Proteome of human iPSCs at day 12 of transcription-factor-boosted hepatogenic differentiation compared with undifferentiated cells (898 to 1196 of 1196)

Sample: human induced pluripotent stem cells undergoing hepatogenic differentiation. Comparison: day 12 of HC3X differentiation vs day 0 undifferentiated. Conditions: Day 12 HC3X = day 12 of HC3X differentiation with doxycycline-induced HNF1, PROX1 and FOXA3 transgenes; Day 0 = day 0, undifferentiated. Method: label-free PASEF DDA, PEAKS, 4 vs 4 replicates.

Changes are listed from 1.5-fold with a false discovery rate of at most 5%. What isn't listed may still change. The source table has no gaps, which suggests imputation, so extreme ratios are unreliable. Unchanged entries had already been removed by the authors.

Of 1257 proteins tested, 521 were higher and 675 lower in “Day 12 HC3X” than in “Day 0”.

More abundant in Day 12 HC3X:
• hCG_27198, HCG27198 isoform CRA_c | 1.7x
• MYO18A, Unconventional myosin-XVIIIa | 1.7x
• RAB23, Ras-related protein Rab-23 | 1.7x
• ATP5PO, ATP synthase peripheral stalk subunit OSCP, mitochondrial | 1.7x
• MANF, Mesencephalic astrocyte-derived neurotrophic factor | 1.7x
• TWF1, Twinfilin-1 | 1.7x
• ATP5F1A, ATP synthase F(1) complex subunit alpha, mitochondrial | 1.7x
• HOOK1, Protein Hook homolog 1 | 1.7x
• FAHD2A, Oxaloacetate tautomerase FAHD2A, mitochondrial | 1.7x
• SEC61A1, Protein transport protein Sec61 subunit alpha isoform 1 | 1.7x
• GCSH, Glycine cleavage system H protein, mitochondrial | 1.7x
• PICALM, Phosphatidylinositol-binding clathrin assembly protein | 1.7x
• SEC24D, Protein transport protein Sec24D | 1.7x
• DAK, Dihydroxyacetone kinase 2 homolog (Yeast) isoform CRA_a | 1.7x
• CORO1B, Coronin | 1.7x
• ANO10, Anoctamin-10 | 1.7x
• OGDH, 2-oxoglutarate dehydrogenase complex component E1 | 1.7x
• COPB1, Coatomer subunit beta | 1.7x
• RPN1, Dolichyl-diphosphooligosaccharide--protein glycosyltransferase subunit 1 | 1.7x
• YES1, Tyrosine-protein kinase | 1.7x
• NAPA, N-ethylmaleimide-sensitive factor attachment protein alpha isoform CRA_c | 1.7x
• CPNE1, Copine-1 | 1.7x
• B4DS79, cDNA FLJ56828 highly similar to Adapter-relatedprotein complex 1 beta-1 subunit | 1.7x
• GANAB, Neutral alpha-glucosidase AB | 1.7x
• A0A384MR53, Epididymis secretory sperm binding protein | 1.7x
• STT3A, Dolichyl-diphosphooligosaccharide--protein glycosyltransferase subunit STT3A | 1.7x
• AP3M1, AP-3 complex subunit mu-1 | 1.7x
• GMPPA, Epididymis secretory sperm binding protein | 1.6x
• CDK5RAP3, CDK5 regulatory subunit-associated protein 3 | 1.6x
• ACTR3, Actin-related protein 3 | 1.6x
• SPTBN1, Spectrin beta chain, non-erythrocytic 1 | 1.6x
• HSD17B10, Epididymis secretory sperm binding protein | 1.6x
• ME2, NAD-dependent malic enzyme, mitochondrial | 1.6x
• ADD1, Alpha-adducin | 1.6x
• ZFPL1, Zinc finger protein-like 1 isoform CRA_a | 1.6x
• MTDH, Protein LYRIC | 1.6x
• CISD2, CDGSH iron-sulfur domain-containing protein 2 | 1.6x
• B2RDK6, cDNA FLJ96656 highly similar to Homo sapiens SPFH domain family member 1 (SPFH1) mRNA | 1.6x
• UBA6, Ubiquitin-like modifier-activating enzyme 6 | 1.6x
• ITGB1, Integrin beta-1 | 1.6x
• RAB10, Ras-related protein Rab-10 | 1.6x
• ARF1, ADP-ribosylation factor 1 isoform CRA_a | 1.6x
• GMDS, GDP-mannose 4,6 dehydratase | 1.6x
• DNAJB11, DnaJ homolog subfamily B member 11 | 1.6x
• B2R659, cDNA FLJ92803 highly similar to Homo sapiens hydroxysteroid (17-beta) dehydrogenase 4 (HSD17B4) mRNA | 1.6x
• IGF2BP2, Insulin-like growth factor 2 mRNA-binding protein 2 | 1.6x
• APPL1, DCC-interacting protein 13-alpha | 1.6x
• ATP6V1H, V-type proton ATPase subunit H | 1.6x
• NDUFS8, NADH dehydrogenase [ubiquinone] iron-sulfur protein 8, mitochondrial | 1.6x
• SLC2A1, Solute carrier family 2, facilitated glucose transporter member 1 | 1.6x
• CNP, 2' 3'-cyclic-nucleotide 3'-phosphodiesterase | 1.6x
• HTATIP2, Protein HTATIP2 | 1.6x
• GOLPH3, Golgi phosphoprotein 3 | 1.6x
• SEPTIN10, Septin-10 | 1.6x
• ERP29, Endoplasmic reticulum resident protein 29 | 1.6x
• ERG28, Ergosterol biosynthetic protein 28 homolog | 1.5x
• PSMD9, 26S proteasome non-ATPase regulatory subunit 9 | 1.5x
• NDUFS2, NADH dehydrogenase [ubiquinone] iron-sulfur protein 2, mitochondrial | 1.5x
• GALNT2, Polypeptide N-acetylgalactosaminyltransferase 2 | 1.5x
• EPCAM, Epithelial cell adhesion molecule | 1.5x
• PDCD6, Programmed cell death protein 6 | 1.5x
• GDI1, Rab GDP dissociation inhibitor | 1.5x
• GPD2, Glycerol-3-phosphate dehydrogenase, mitochondrial | 1.5x
• GPX1, Glutathione peroxidase | 1.5x
• FAF2, FAS-associated factor 2 | 1.5x
• UGGT1, UDP-glucose:glycoprotein glucosyltransferase 1 | 1.5x
• CTNNA1, Catenin (Cadherin-associated protein) alpha 1 102kDa isoform CRA_b | 1.5x
• PDHX, Pyruvate dehydrogenase protein X component, mitochondrial | 1.5x
• GMPPB, Mannose-1-phosphate guanylyltransferase catalytic subunit beta | 1.5x
• AGK, Acylglycerol kinase, mitochondrial | 1.5x
• RAB9A, RAB9A member RAS oncogene family isoform CRA_a | 1.5x
• NDUFS1, Mitochondrial NADH-ubiquinone oxidoreductase 75 kDa subunit | 1.5x
• MBOAT7, Membrane-bound acylglycerophosphatidylinositol O-acyltransferase MBOAT7 | 1.5x

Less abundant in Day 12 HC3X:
• ALDH1B1, Aldehyde dehydrogenase X, mitochondrial | 2.2x
• KPNB1, Importin subunit beta-1 | 2.2x
• DDX3X, ATP-dependent RNA helicase DDX3X | 2.2x
• NUP107, Nuclear pore complex protein Nup107 | 2.2x
• PPP5C, Serine/threonine-protein phosphatase | 2.2x
• RPS11, Small ribosomal subunit protein uS17 | 2.1x
• LEMD3, LEM domain containing 3 isoform CRA_a | 2.1x
• RPL9, Large ribosomal subunit protein uL6 | 2.1x
• RPL6, 60S ribosomal protein L6 | 2.1x
• APP, Amyloid beta A4 protein isoform a | 2.1x
• RPL5, Large ribosomal subunit protein uL18 | 2.1x
• MRPL27, Large ribosomal subunit protein bL27m | 2.1x
• RPLP2, Ribosomal protein large P2 isoform CRA_a | 2.1x
• BAG2, BAG family molecular chaperone regulator 2 | 2.1x
• RPS8, Small ribosomal subunit protein eS8 | 2.1x
• RPL3, Large ribosomal subunit protein uL3 | 2.1x
• EIF5A, Eukaryotic translation initiation factor 5A-1 | 2.1x
• FLNA, Filamin-A | 2.1x
• GARS1, Glycine--tRNA ligase | 2.1x
• RPL37A, Large ribosomal subunit protein eL43 | 2.1x
• GLYR1, Cytokine-like nuclear factor N-PAC | 2.1x
• SDCBP, Syndecan binding protein (Syntenin) isoform CRA_c | 2.1x
• YARS1, Tyrosine--tRNA ligase, cytoplasmic | 2.1x
• RBM8A, RNA-binding protein 8A | 2.1x
• RPL32, 60S ribosomal protein L32 | 2.1x
• NAE1, NEDD8-activating enzyme E1 regulatory subunit | 2.1x
• SEH1L, Nucleoporin SEH1 | 2.1x
• POLR2H, DNA-directed RNA polymerases I II and III subunit RPABC3 | 2.1x
• RPS17, Small ribosomal subunit protein eS17 | 2.1x
• TCERG1, Transcription elongation regulator 1 | 2.1x
• EIF2S2, Eukaryotic translation initiation factor 2 subunit 2 | 2.1x
• CDC37, Hsp90 co-chaperone Cdc37 | 2.1x
• NUP205, Nuclear pore complex protein Nup205 | 2.1x
• RPS10, Small ribosomal subunit protein eS10 | 2.1x
• ABCF1, ATP-binding cassette sub-family F member 1 | 2.1x
• CBS, Cystathionine beta-synthase | 2.1x
• EIF2S1, Eukaryotic translation initiation factor 2 subunit 1 | 2.1x
• CCT6A, T-complex protein 1 subunit zeta | 2.1x
• CCT7, T-complex protein 1 subunit eta | 2.1x
• SRRT, Serrate RNA effector molecule homolog | 2.1x
• PPP4R2, Serine/threonine-protein phosphatase 4 regulatory subunit 2 | 2.1x
• APEX1, DNA repair nuclease/redox regulator APEX1 | 2.1x
• RTN3, Reticulon | 2.1x
• RPS5, 40S ribosomal protein S5 | 2.1x
• TIMM23B, Mitochondrial import inner membrane translocase subunit Tim23B | 2x
• TKT, Transketolase | 2x
• SMAP, Small acidic protein | 2x
• RPSA, 40S ribosomal protein SA | 2x
• A8K7N0, cDNA FLJ75556 highly similar to Homo sapiens ribosomal protein L14 mRNA | 2x
• RPS3A, 40S ribosomal protein S3a | 2x
• ENAH, Protein enabled homolog | 2x
• EEF2, Elongation factor 2 | 2x
• H1-2, Histone H1.2 | 2x
• TXNL1, Thioredoxin-like protein 1 | 2x
• B2R7R5, cDNA FLJ93570 highly similar to Homo sapiens phosphoribosyl pyrophosphate synthetase-associated protein 2 (PRPSAP2) mRNA | 2x
• RPL19, Ribosomal protein L19 | 2x
• TUBG1, Tubulin gamma-1 chain | 2x
• A8K6Q8, cDNA FLJ75881 highly similar to Homo sapiens transferrin receptor (p90 CD71) (TFRC) mRNA | 2x
• DDX19A, ATP-dependent RNA helicase DDX19A | 2x
• PSPC1, Paraspeckle component 1 | 2x
• STIP1, Stress-induced-phosphoprotein 1 | 2x
• hCG_2002731, Protein pelota homolog | 2x
• AARS1, Alanine--tRNA ligase, cytoplasmic | 2x
• UNC45A, Protein unc-45 homolog A | 2x
• RPLP0, 60S acidic ribosomal protein P0 | 2x
• NOP10, H/ACA ribonucleoprotein complex subunit 3 | 2x
• LRPPRC, Leucine-rich PPR motif-containing protein, mitochondrial | 2x
• CCAR1, Cell division cycle and apoptosis regulator protein 1 | 2x
• GGCT, Gamma-glutamylcyclotransferase | 2x
• RAN, GTP-binding nuclear protein Ran | 2x
• BCLAF1, Bcl-2-associated transcription factor 1 | 2x
• DDX23, Probable ATP-dependent RNA helicase DDX23 | 2x
• HNRNPLL, Heterogeneous nuclear ribonucleoprotein L-like | 2x
• YWHAH, 14-3-3 protein eta | 2x
• EIF3J, Eukaryotic translation initiation factor 3 subunit J | 2x
• GET4, Golgi to ER traffic protein 4 homolog | 2x
• RPS7, Small ribosomal subunit protein eS7 | 2x
• PPP1CC, Serine/threonine-protein phosphatase | 2x
• LSM2, U6 snRNA-associated Sm-like protein LSm2 | 2x
• LLGL1, Lethal(2) giant larvae protein homolog 1 | 2x
• RTF1, RNA polymerase-associated protein RTF1 homolog | 2x
• COPS8, COP9 signalosome complex subunit 8 | 2x
• YTHDF3, YTH domain-containing family protein 3 | 2x
• PCBP1, Epididymis secretory protein Li 85 | 1.9x
• HTATSF1, 17S U2 SnRNP complex component HTATSF1 | 1.9x
• B7Z4S4, cDNA FLJ52567 highly similar to Renin receptor | 1.9x
• TPR, Nucleoprotein TPR | 1.9x
• YBX1, Y-box-binding protein 1 | 1.9x
• TUBB, Tubulin beta chain | 1.9x
• UPF1, Regulator of nonsense transcripts 1 | 1.9x
• FNBP1L, Formin-binding protein 1-like | 1.9x
• RPL14, RPL14 protein | 1.9x
• PSMD8, 26S proteasome non-ATPase regulatory subunit 8 | 1.9x
• PYCR2, Pyrroline-5-carboxylate reductase | 1.9x
• CXADR, Coxsackievirus and adenovirus receptor | 1.9x
• SRSF7, Serine/arginine-rich-splicing factor 7 | 1.9x
• RPS15, 40S ribosomal protein S15 | 1.9x
• SHMT2, Serine hydroxymethyltransferase | 1.9x
• RPS15A, Small ribosomal subunit protein uS8 | 1.9x
• ZRANB2, Zinc finger Ran-binding domain-containing protein 2 | 1.9x
• SART3, Spliceosome associated factor 3, U4/U6 recycling protein | 1.9x
• YTHDC1, YTH domain-containing protein 1 | 1.9x
• NUDT5, ADP-sugar pyrophosphatase | 1.9x
• H2AC6, Histone H2A type 1-C | 1.9x
• STK26, Serine/threonine-protein kinase 26 | 1.9x
• DNAJC8, DnaJ homolog subfamily C member 8 | 1.9x
• GLA, Alpha-galactosidase | 1.9x
• ENY2, Transcription and mRNA export factor ENY2 | 1.9x
• PFDN2, Prefoldin subunit 2 | 1.9x
• THRAP3, Thyroid hormone receptor-associated protein 3 | 1.9x
• PPP4C, Serine/threonine-protein phosphatase | 1.9x
• HSP90AA1, Heat shock protein HSP 90-alpha | 1.9x
• UMPS, Uridine 5'-monophosphate synthase | 1.9x
• VBP1, Prefoldin subunit 3 | 1.9x
• HSPA4, Heat shock 70 kDa protein 4 | 1.9x
• RPL8, Large ribosomal subunit protein uL2 | 1.9x
• RPL29, 60S ribosomal protein L29 | 1.9x
• ADRM1, Proteasomal ubiquitin receptor ADRM1 | 1.9x
• DPY30, Protein dpy-30 homolog | 1.9x
• H1-5, Histone H1.5 | 1.9x
• DIS3, Exosome complex exonuclease RRP44 | 1.9x
• HK2, Hexokinase-2 | 1.8x
• ELP2, Elongator complex protein 2 | 1.8x
• CTPS1, CTP synthase 1 | 1.8x
• PFDN5, Prefoldin subunit 5 | 1.8x
• RPL22, Large ribosomal subunit protein eL22 | 1.8x
• P3H1, Prolyl 3-hydroxylase 1 | 1.8x
• PXN, Paxillin | 1.8x
• EHD4, EH-domain containing 4 isoform CRA_a | 1.8x
• PSMB6, Proteasome subunit beta type-6 | 1.8x
• TMEM165, Putative divalent cation/proton antiporter TMEM165 | 1.8x
• EIF2AK2, eIF2AK2 protein | 1.8x
• USP9X, Ubiquitin carboxyl-terminal hydrolase 9X | 1.8x
• HSPA1A, Heat shock 70 kDa protein 1A | 1.8x
• NUP88, Nuclear pore complex protein Nup88 | 1.8x
• TUBB2A, Tubulin beta-2A chain | 1.8x
• USP7, Ubiquitin carboxyl-terminal hydrolase 7 | 1.8x
• ZNF638, Zinc finger protein 638 | 1.8x
• LSM1, U6 snRNA-associated Sm-like protein LSm1 | 1.8x
• XRCC1, X-ray repair complementing defective repair in Chinese hamster cells 1 isoform CRA_b | 1.8x
• PRPF31, U4/U6 small nuclear ribonucleoprotein Prp31 | 1.8x
• PSMD4, 26S proteasome non-ATPase regulatory subunit 4 | 1.8x
• RAB5A, RAB5A member RAS oncogene family isoform CRA_a | 1.8x
• RBX1, E3 ubiquitin-protein ligase RBX1 | 1.8x
• HNRNPA3, Heterogeneous nuclear ribonucleoprotein A3 | 1.8x
• DNAJB1, DNAJB1 protein | 1.8x
• PFDN4, Prefoldin subunit 4 | 1.8x
• ARPP19, cAMP-regulated phosphoprotein 19 | 1.8x
• RBM15, RNA-binding protein 15 | 1.8x
• ACSL3, Fatty acid CoA ligase Acsl3 | 1.8x
• LSR, Lipolysis-stimulated lipoprotein receptor | 1.8x
• PAPSS1, Bifunctional 3'-phosphoadenosine 5'-phosphosulfate synthase 1 | 1.8x
• COPS3, COP9 signalosome complex subunit 3 | 1.8x
• PSMA5, Proteasome subunit alpha type-5 | 1.8x
• DTYMK, DTYMK protein | 1.8x
• EWSR1, RNA-binding protein EWS | 1.8x
• HDAC1, Histone deacetylase | 1.7x
• PRPSAP1, Phosphoribosyl pyrophosphate synthetase-associated protein 1 isoform CRA_a | 1.7x
• PRKDC, DNA-dependent protein kinase catalytic subunit | 1.7x
• ELAVL1, ELAV-like protein 1 | 1.7x
• CRTAP, Cartilage-associated protein | 1.7x
• CCDC124, Coiled-coil domain-containing protein 124 | 1.7x
• PAK1, Serine/threonine-protein kinase PAK 1 | 1.7x
• NRDC, Nardilysin | 1.7x
• NUP62, Nuclear pore glycoprotein p62 | 1.7x
• B4DJQ8, cDNA FLJ55694 highly similar to Dipeptidyl-peptidase 1 | 1.7x
• RNF114, E3 ubiquitin-protein ligase RNF114 | 1.7x
• SH3GL1, SH3-domain GRB2-like 1 | 1.7x
• TIAL1, Nucleolysin TIAR | 1.7x
• DDB1, DNA damage-binding protein 1 | 1.7x
• DARS1, Aspartate--tRNA ligase, cytoplasmic | 1.7x
• CPSF7, Cleavage and polyadenylation specificity factor subunit 7 | 1.7x
• THOP1, Thimet oligopeptidase 1 | 1.7x
• DKFZp686A1765, Tumor protein D52-like 2 isoform CRA_f | 1.7x
• TAF15, TATA-binding protein-associated factor 2N | 1.7x
• LUC7L2, Putative RNA-binding protein Luc7-like 2 | 1.7x
• ZFR, Zinc finger RNA-binding protein | 1.7x
• PPM1B, Protein phosphatase 1B | 1.7x
• C1QBP, Complement component 1 Q subcomponent-binding protein, mitochondrial | 1.7x
• UBR4, E3 ubiquitin-protein ligase UBR4 | 1.7x
• BZW1, Basic leucine zipper and W2 domains 1 isoform CRA_a | 1.7x
• DDX39B, Spliceosome RNA helicase DDX39B | 1.7x
• HNRNPA2B1, Heterogeneous nuclear ribonucleoproteins A2/B1 | 1.7x
• SSBP1, Single-stranded DNA binding protein 1 | 1.7x
• ARFIP1, ADP-ribosylation factor interacting protein 1 (Arfaptin 1) isoform CRA_b | 1.7x
• LRRC47, Leucine rich repeat containing 47 isoform CRA_a | 1.7x
• UBA3, NEDD8-activating enzyme E1 catalytic subunit | 1.7x
• CUL3, Cullin 3 isoform CRA_a | 1.6x
• TSN, Translin | 1.6x
• CUL1, Cullin-1 | 1.6x
• EIF4H, Eukaryotic translation initiation factor 4H | 1.6x
• DYNLT1, Dynein light chain Tctex-type 1 | 1.6x
• RTRAF, RNA transcription, translation and transport factor protein | 1.6x
• NDUFA13, NADH dehydrogenase [ubiquinone] 1 alpha subcomplex subunit 13 | 1.6x
• HNRNPF, Heterogeneous nuclear ribonucleoprotein F | 1.6x
• DFFA, DNA fragmentation factor subunit alpha | 1.6x
• RARS1, Arginine--tRNA ligase, cytoplasmic | 1.6x
• UROD, Uroporphyrinogen decarboxylase | 1.6x
• BOLA2, BolA-like protein 2 | 1.6x
• PDLIM1, PDZ and LIM domain protein 1 | 1.6x
• COPS5, COP9 signalosome complex subunit 5 | 1.6x
• RPS27A, Ribosomal protein S27a | 1.6x
• ARAP1, Arf-GAP with Rho-GAP domain, ANK repeat and PH domain-containing protein 1 | 1.6x
• TNKS1BP1, 182 kDa tankyrase-1-binding protein | 1.6x
• TIMM13, Mitochondrial import inner membrane translocase subunit Tim13 | 1.6x
• ANP32B, Acidic leucine-rich nuclear phosphoprotein 32 family member B | 1.6x
• CIRBP, Cold inducible RNA binding protein | 1.6x
• TNPO1, Transportin 1 isoform CRA_a | 1.6x
• KHSRP, Far upstream element-binding protein 2 | 1.6x
• PSMD1, 26S proteasome non-ATPase regulatory subunit 1 | 1.6x
• PPIL1, Peptidyl-prolyl cis-trans isomerase-like 1 | 1.5x
• PXDN, Peroxidasin homolog | 1.5x
• AIMP1, Aminoacyl tRNA synthase complex-interacting multifunctional protein 1 | 1.5x
• UBE2Z, Ubiquitin-conjugating enzyme E2 Z | 1.5x
• NARS1, Asparagine--tRNA ligase, cytoplasmic | 1.5x
• MRPS9, Small ribosomal subunit protein uS9m | 1.5x
• SRP19, Signal recognition particle 19 kDa protein | 1.5x
• THOC6, THO complex subunit 6 | 1.5x
• B2R514, cDNA FLJ92300 Homo sapiens COP9 subunit 6 (MOV34 homolog 34 kD) (COPS6) mRNA | 1.5x
• DNM1L, Dynamin-1-like protein | 1.5x
• CASP3, Caspase-3 | 1.5x
• CSNK2A2, Casein kinase II subunit alpha' | 1.5x
• LMNB2, Lamin-B2 | 1.5x
• UBE2M, NEDD8-conjugating enzyme Ubc12 | 1.5x
• WARS1, Tryptophan--tRNA ligase, cytoplasmic | 1.5x
• PSMC1, 26S proteasome regulatory subunit 4 | 1.5x